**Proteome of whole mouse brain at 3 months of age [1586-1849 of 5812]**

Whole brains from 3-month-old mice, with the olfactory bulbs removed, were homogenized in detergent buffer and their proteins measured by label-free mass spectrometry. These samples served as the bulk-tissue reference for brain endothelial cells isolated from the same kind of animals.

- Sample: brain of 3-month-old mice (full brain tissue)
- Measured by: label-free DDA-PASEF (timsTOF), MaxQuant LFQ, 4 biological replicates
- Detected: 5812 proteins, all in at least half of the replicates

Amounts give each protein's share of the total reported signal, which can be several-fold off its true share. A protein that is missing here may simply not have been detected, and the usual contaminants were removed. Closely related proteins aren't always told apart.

- Me2 – NAD-dependent malic enzyme, mitochondrial	110 ppm
- Tpp1 – Tripeptidyl-peptidase 1	110 ppm
- Gsn – Gelsolin	110 ppm
- Habp4 – Intracellular hyaluronan-binding protein 4	110 ppm
- Fam177a1 – Protein FAM177A1	110 ppm
- Slc17a6 – Vesicular glutamate transporter 2	110 ppm
- Ubxn6 – UBX domain-containing protein 6	110 ppm
- Glo1 – Lactoylglutathione lyase	110 ppm
- Psmd5 – 26S proteasome non-ATPase regulatory subunit 5	110 ppm
- Atl2 – Atlastin-2	110 ppm
- Dctn3 – Dynactin subunit 3	110 ppm
- RO60 – RNA-binding protein Ro60	110 ppm
- Arhgef2 – Rho guanine nucleotide exchange factor 2	110 ppm
- Slc25a51 – Mitochondrial nicotinamide adenine dinucleotide transporter SLC25A51	110 ppm
- Wipf3 – WAS/WASL-interacting protein family member 3	110 ppm
- Apmap – Adipocyte plasma membrane-associated protein	110 ppm
- Erc2 – ERC protein 2	110 ppm
- Snd1 – Staphylococcal nuclease domain-containing protein 1	110 ppm
- Pdcd6 – Programmed cell death protein 6	110 ppm
- Ilf2 – Interleukin enhancer-binding factor 2	110 ppm
- Rpn1 – Dolichyl-diphosphooligosaccharide--protein glycosyltransferase subunit 1	110 ppm
- Ssb – Lupus La protein homolog	110 ppm
- Usp9x – Ubiquitin carboxyl-terminal hydrolase 9X	110 ppm
- Klc1 – Kinesin light chain 1	110 ppm
- Rbbp4 – Histone-binding protein RBBP4	110 ppm
- Fhl1 – Four and a half LIM domains protein 1	110 ppm
- Brsk2 – Serine/threonine-protein kinase BRSK2	110 ppm
- Inpp5a – Inositol polyphosphate-5-phosphatase A	110 ppm
- Ufm1 – Ubiquitin-fold modifier 1	110 ppm
- Clu – Clusterin	110 ppm
- Kpna4 – Importin subunit alpha-3	110 ppm
- Strn – Striatin	110 ppm
- Crot – Peroxisomal carnitine O-octanoyltransferase	110 ppm
- Acap2 – Arf-GAP with coiled-coil, ANK repeat and PH domain-containing protein 2	110 ppm
- Vamp3 – Vesicle-associated membrane protein 3	110 ppm
- Eml2 – Echinoderm microtubule-associated protein-like 2	110 ppm
- Cplx3 – Complexin-3	110 ppm
- Cops5 – COP9 signalosome complex subunit 5	110 ppm
- Sh3gl3 – Endophilin-A3	110 ppm
- Apex1 – DNA repair nuclease/redox regulator APEX1	110 ppm
- Chmp6 – Charged multivesicular body protein 6	110 ppm
- Hnrnph1 – Heterogeneous nuclear ribonucleoprotein H	110 ppm
- C1qb – Complement C1q subcomponent subunit B	110 ppm
- Eif5 – Eukaryotic translation initiation factor 5	110 ppm
- Arhgap35 – Rho GTPase-activating protein 35	110 ppm
- Pclo – Protein piccolo	110 ppm
- Pfdn4 – Prefoldin subunit 4	110 ppm
- Cnn3 – Calponin-3	110 ppm
- Pacsin2 – Protein kinase C and casein kinase substrate in neurons protein 2	110 ppm
- Agl – Glycogen debranching enzyme	110 ppm
- Dnajb11 – DnaJ homolog subfamily B member 11	110 ppm
- Hycc2 – Hyccin 2	110 ppm
- Iars1 – Isoleucine--tRNA ligase, cytoplasmic	110 ppm
- Psmd7 – 26S proteasome non-ATPase regulatory subunit 7	110 ppm
- Gng7 – Guanine nucleotide-binding protein G(I)/G(S)/G(O) subunit gamma-7	110 ppm
- Erp44 – Endoplasmic reticulum resident protein 44	110 ppm
- Gjb6 – Gap junction beta-6 protein	110 ppm
- Aimp2 – Aminoacyl tRNA synthase complex-interacting multifunctional protein 2	110 ppm
- Uqcc2 – Ubiquinol-cytochrome c reductase complex assembly factor 2	110 ppm
- Rap2a – Ras-related protein Rap-2a	110 ppm
- Grid2 – Glutamate receptor ionotropic, delta-2	110 ppm
- Snrpd2 – Small nuclear ribonucleoprotein Sm D2	110 ppm
- Vgf – Neurosecretory protein VGF	110 ppm
- Gmppb – Mannose-1-phosphate guanylyltransferase catalytic subunit beta	110 ppm
- C2cd2l – Phospholipid transfer protein C2CD2L	110 ppm
- Relch – RAB11-binding protein RELCH	100 ppm
- Nmral1 – NmrA-like family domain-containing protein 1	100 ppm
- U2af1 – Splicing factor U2AF 35 kDa subunit	100 ppm
- Dip2b – Disco-interacting protein 2 homolog B	100 ppm
- Tmem11 – Transmembrane protein 11, mitochondrial	100 ppm
- Tmed10 – Transmembrane emp24 domain-containing protein 10	100 ppm
- Jph3 – Junctophilin-3	100 ppm
- Pycr3 – Pyrroline-5-carboxylate reductase 3	100 ppm
- Gria1 – Glutamate receptor 1	100 ppm
- Dhodh – Dihydroorotate dehydrogenase (quinone), mitochondrial	100 ppm
- Clec2l – C-type lectin domain family 2 member L	100 ppm
- Tbc1d24 – TBC1 domain family member 24	100 ppm
- Rwdd1 – RWD domain-containing protein 1	100 ppm
- Cacng2 – Voltage-dependent calcium channel gamma-2 subunit	100 ppm
- Rdx – Radixin	100 ppm
- Ampd2 – AMP deaminase 2	100 ppm
- Nrxn3 – Neurexin-3	100 ppm
- Csnk2a2 – Casein kinase II subunit alpha'	100 ppm
- Rpl22 – Large ribosomal subunit protein eL22	100 ppm
- Exog – Nuclease EXOG, mitochondrial	100 ppm
- Ubap2l – Ubiquitin-associated protein 2-like	100 ppm
- Glmn – Glomulin	100 ppm
- Rab3gap1 – Rab3 GTPase-activating protein catalytic subunit	100 ppm
- Lamp5 – Lysosome-associated membrane glycoprotein 5	100 ppm
- Homer3 – Homer protein homolog 3	100 ppm
- Stx16 – Syntaxin-16	100 ppm
- Map6d1 – MAP6 domain-containing protein 1	100 ppm
- Gmpr – GMP reductase 1	100 ppm
- Plxnb1 – Plexin-B1	100 ppm
- Rab23 – Ras-related protein Rab-23	100 ppm
- Necab2 – N-terminal EF-hand calcium-binding protein 2	100 ppm
- Prpsap2 – Phosphoribosyl pyrophosphate synthase-associated protein 2	100 ppm
- Plcxd3 – PI-PLC X domain-containing protein 3	100 ppm
- Pcsk2 – Neuroendocrine convertase 2	100 ppm
- Clybl – Citramalyl-CoA lyase, mitochondrial	100 ppm
- Timm50 – Mitochondrial import inner membrane translocase subunit TIM50	100 ppm
- Arhgef7 – Rho guanine nucleotide exchange factor 7	100 ppm
- Stum – Protein stum homolog	100 ppm
- Clpp – ATP-dependent Clp protease proteolytic subunit, mitochondrial	100 ppm
- Ndufaf2 – NADH dehydrogenase [ubiquinone] 1 alpha subcomplex assembly factor 2	100 ppm
- Ipo9 – Importin-9	100 ppm
- Stoml2 – Stomatin-like protein 2, mitochondrial	100 ppm
- Pfas – Phosphoribosylformylglycinamidine synthase	100 ppm
- Pdpk1 – 3-phosphoinositide-dependent protein kinase 1	100 ppm
- Snx5 – Sorting nexin-5	100 ppm
- Hexb – Beta-hexosaminidase subunit beta	100 ppm
- Bcap31 – B-cell receptor-associated protein 31	100 ppm
- Glrx – Glutaredoxin-1	100 ppm
- Snta1 – Alpha-1-syntrophin	100 ppm
- Fam98b – Protein FAM98B	100 ppm
- Rpl13a – Large ribosomal subunit protein uL13	100 ppm
- Chl1 – Neural cell adhesion molecule L1-like protein	100 ppm
- Nampt – Nicotinamide phosphoribosyltransferase	100 ppm
- Guk1 – Guanylate kinase	100 ppm
- Thop1 – Thimet oligopeptidase	100 ppm
- Mtfr1l – Mitochondrial fission regulator 1-like	100 ppm
- Arxes2/Arxes1 – Adipocyte-related X-chromosome expressed sequence 2	100 ppm
- Slc4a8 – Electroneutral sodium bicarbonate exchanger 1	100 ppm
- Arhgap12 – Rho GTPase-activating protein 12	100 ppm
- Cyb5r1 – NADH-cytochrome b5 reductase 1	100 ppm
- Gsto1 – Glutathione S-transferase omega-1	100 ppm
- Suclg2 – Succinate--CoA ligase [GDP-forming] subunit beta, mitochondrial	100 ppm
- Atad3a – ATPase family AAA domain-containing protein 3A	100 ppm
- Timm29 – Mitochondrial import inner membrane translocase subunit Tim29	100 ppm
- Pdcd5 – Programmed cell death protein 5	100 ppm
- Tenm2 – Teneurin-2	100 ppm
- Cyp46a1 – Cholesterol 24-hydroxylase	100 ppm
- Epm2aip1 – EPM2A-interacting protein 1	100 ppm
- Slc30a3 – Probable proton-coupled zinc antiporter SLC30A3	100 ppm
- Tmx4 – Thioredoxin-related transmembrane protein 4	99 ppm
- Hsd17b11 – Estradiol 17-beta-dehydrogenase 11	99 ppm
- Plaa – Phospholipase A-2-activating protein	99 ppm
- Gas7 – Growth arrest-specific protein 7	99 ppm
- Nlrx1 – NLR family member X1	99 ppm
- Cacybp – Calcyclin-binding protein	99 ppm
- Tnpo2 – Transportin-2	99 ppm
- Pcyt2 – Ethanolamine-phosphate cytidylyltransferase	99 ppm
- Aldh4a1 – Delta-1-pyrroline-5-carboxylate dehydrogenase, mitochondrial	99 ppm
- Hagh – Hydroxyacylglutathione hydrolase, mitochondrial	99 ppm
- Ppp1r21 – Protein phosphatase 1 regulatory subunit 21	99 ppm
- Cul2 – Cullin-2	99 ppm
- Fundc1 – FUN14 domain-containing protein 1	99 ppm
- Selenbp1/Selenbp2 – Methanethiol oxidase	99 ppm
- Acot9/Acot10 – Acyl-coenzyme A thioesterase 9, mitochondrial	99 ppm
- Mat2a – S-adenosylmethionine synthase isoform type-2	99 ppm
- Syncrip – Heterogeneous nuclear ribonucleoprotein Q	98 ppm
- Ppm1h – Protein phosphatase 1H	98 ppm
- Pcyox1 – Prenylcysteine oxidase 1	98 ppm
- Mapk10 – Mitogen-activated protein kinase 10	98 ppm
- Wdr48 – WD repeat-containing protein 48	98 ppm
- Rptor – Regulatory-associated protein of mTOR	98 ppm
- Ptprs – Receptor-type tyrosine-protein phosphatase S	98 ppm
- Blvra – Biliverdin reductase A	98 ppm
- Ppp6c – Serine/threonine-protein phosphatase 6 catalytic subunit	98 ppm
- Hgs – Hepatocyte growth factor-regulated tyrosine kinase substrate	98 ppm
- Arhgdib – Rho GDP-dissociation inhibitor 2	98 ppm
- Cmbl – Carboxymethylenebutenolidase homolog	98 ppm
- Nit2 – Omega-amidase NIT2	98 ppm
- Rad23a – UV excision repair protein RAD23 homolog A	98 ppm
- Acy1 – Aminoacylase-1	98 ppm
- Tf – Serotransferrin	98 ppm
- Acss2 – Acetyl-coenzyme A synthetase, cytoplasmic	98 ppm
- Rab11b – Ras-related protein Rab-11B	97 ppm
- Selenoi – Ethanolaminephosphotransferase 1	97 ppm
- Pdk3 – [Pyruvate dehydrogenase (acetyl-transferring)] kinase isozyme 3, mitochondrial	97 ppm
- Baiap2 – BAR/IMD domain-containing adapter protein 2	97 ppm
- Srsf2 – Serine/arginine-rich splicing factor 2	97 ppm
- Dgkz – Diacylglycerol kinase zeta	97 ppm
- Cacna2d2 – Voltage-dependent calcium channel subunit alpha-2/delta-2	97 ppm
- Stxbp5l – Syntaxin-binding protein 5-like	97 ppm
- Eif3a – Eukaryotic translation initiation factor 3 subunit A	96 ppm
- Scai – Protein SCAI	96 ppm
- Tom1 – Target of Myb1 membrane trafficking protein	96 ppm
- Gss – Glutathione synthetase	96 ppm
- Elmo2 – Engulfment and cell motility protein 2	96 ppm
- Ptpn5 – Tyrosine-protein phosphatase non-receptor type 5	96 ppm
- Pycr2 – Pyrroline-5-carboxylate reductase 2	96 ppm
- Negr1 – Neuronal growth regulator 1	96 ppm
- Celf1 – CUGBP Elav-like family member 1	96 ppm
- Camkk2 – Calcium/calmodulin-dependent protein kinase kinase 2	96 ppm
- Gnai3 – Guanine nucleotide-binding protein G(i) subunit alpha-3	95 ppm
- Rps25 – Small ribosomal subunit protein eS25	95 ppm
- Grin2b – Glutamate receptor ionotropic, NMDA 2B	95 ppm
- Adcy5 – Adenylate cyclase type 5	95 ppm
- Slc25a46 – Mitochondrial outer membrane protein SLC25A46	95 ppm
- Lrp1 – Prolow-density lipoprotein receptor-related protein 1	95 ppm
- Arpp21 – cAMP-regulated phosphoprotein 21	95 ppm
- Ap3m2 – AP-3 complex subunit mu-2	94 ppm
- Kcnma1 – Calcium-activated potassium channel subunit alpha-1	94 ppm
- Ciapin1 – Anamorsin	94 ppm
- Tecpr1 – Tectonin beta-propeller repeat-containing protein 1	94 ppm
- Hibch – 3-hydroxyisobutyryl-CoA hydrolase, mitochondrial	94 ppm
- Kars1 – Lysine--tRNA ligase	94 ppm
- Ddt – D-dopachrome decarboxylase	94 ppm
- Nfia – Nuclear factor 1 A-type	94 ppm
- Lzic – Protein LZIC	94 ppm
- Cep170b – Centrosomal protein of 170 kDa protein B	94 ppm
- Cspg4 – Chondroitin sulfate proteoglycan 4	94 ppm
- Mtx3 – Metaxin	94 ppm
- Lrrc47 – Leucine-rich repeat-containing protein 47	94 ppm
- Arl6ip1 – ADP-ribosylation factor-like protein 6-interacting protein 1	94 ppm
- Vps53 – Vacuolar protein sorting-associated protein 53 homolog	94 ppm
- Gripap1 – GRIP1-associated protein 1	94 ppm
- Epn2 – Epsin-2	94 ppm
- Tmem33 – Transmembrane protein 33	94 ppm
- Wdr37 – WD repeat-containing protein 37	94 ppm
- Lmna – Prelamin-A/C	94 ppm
- Daglb – Diacylglycerol lipase-beta	94 ppm
- Grpel1 – GrpE protein homolog 1, mitochondrial	94 ppm
- Snx6 – Sorting nexin-6	93 ppm
- Mcu – Calcium uniporter protein, mitochondrial	93 ppm
- Atp6ap2 – Renin receptor	93 ppm
- Prkcsh – Glucosidase 2 subunit beta	93 ppm
- Tpr – Nucleoprotein TPR	93 ppm
- Pdpr – Pyruvate dehydrogenase phosphatase regulatory subunit, mitochondrial	93 ppm
- Sparc – SPARC	93 ppm
- Mcts1 – Malignant T-cell-amplified sequence 1	93 ppm
- Ric8a – Chaperone Ric-8A	93 ppm
- Rab3gap2 – Rab3 GTPase-activating protein non-catalytic subunit	93 ppm
- Tbc1d10b – TBC1 domain family member 10B	93 ppm
- Gart – Trifunctional purine biosynthetic protein adenosine-3	93 ppm
- Anp32e – Acidic leucine-rich nuclear phosphoprotein 32 family member E	92 ppm
- Atg16l1 – Autophagy-related protein 16-1	92 ppm
- Ak5 – Adenylate kinase isoenzyme 5	92 ppm
- Crtc1 – CREB-regulated transcription coactivator 1	92 ppm
- Gstz1 – Maleylacetoacetate isomerase	92 ppm
- Slc25a25 – Mitochondrial adenyl nucleotide antiporter SLC25A25	92 ppm
- Phactr1 – Phosphatase and actin regulator 1	92 ppm
- Aimp1 – Aminoacyl tRNA synthase complex-interacting multifunctional protein 1	92 ppm
- Pde4b – Phosphodiesterase	92 ppm
- Armc10 – Armadillo repeat-containing protein 10	92 ppm
- Gatd1 – Glutamine amidotransferase-like class 1 domain-containing protein 1	92 ppm
- Pkia – cAMP-dependent protein kinase inhibitor alpha	92 ppm
- Eif3g – Eukaryotic translation initiation factor 3 subunit G	91 ppm
- Kcnc3 – Voltage-gated potassium channel KCNC3	91 ppm
- Exoc8 – Exocyst complex component 8	91 ppm
- Mccc2 – Methylcrotonoyl-CoA carboxylase beta chain, mitochondrial	91 ppm
- Brsk1 – Serine/threonine-protein kinase BRSK1	91 ppm
- Dbt – Lipoamide acyltransferase component of branched-chain alpha-keto acid dehydrogenase complex, mitochondrial	91 ppm
- Rab3d – Ras-related protein Rab-3D	91 ppm, seen in 2 of 4
- Slc8a1 – Sodium/calcium exchanger 1	91 ppm
- Ethe1 – Persulfide dioxygenase ETHE1, mitochondrial	91 ppm
- Hmgcs1 – Hydroxymethylglutaryl-CoA synthase, cytoplasmic	91 ppm
- H4c1 – Histone H4	91 ppm
- Prkca – Protein kinase C alpha type	91 ppm
- Sptbn4 – Spectrin beta chain	90 ppm
- Adgrl1 – Adhesion G protein-coupled receptor L1	90 ppm
- Rgs7bp – Regulator of G-protein signaling 7-binding protein	90 ppm
- Lztfl1 – Leucine zipper transcription factor-like protein 1	90 ppm
- Usp7 – Ubiquitin carboxyl-terminal hydrolase 7	90 ppm
- Ggct – Gamma-glutamylcyclotransferase	90 ppm
- Prpsap1 – Phosphoribosyl pyrophosphate synthase-associated protein 1	90 ppm
- Clip1 – CAP-Gly domain-containing linker protein 1	90 ppm
- Pdcd10 – Programmed cell death protein 10	90 ppm
- Hnrnpul2 – Heterogeneous nuclear ribonucleoprotein U-like protein 2	90 ppm
- Gns – N-acetylglucosamine-6-sulfatase	90 ppm
- Creld1 – Protein disulfide isomerase Creld1	90 ppm
- Cfap36 – Cilia- and flagella-associated protein 36	90 ppm
- Abcf1 – ATP-binding cassette sub-family F member 1	90 ppm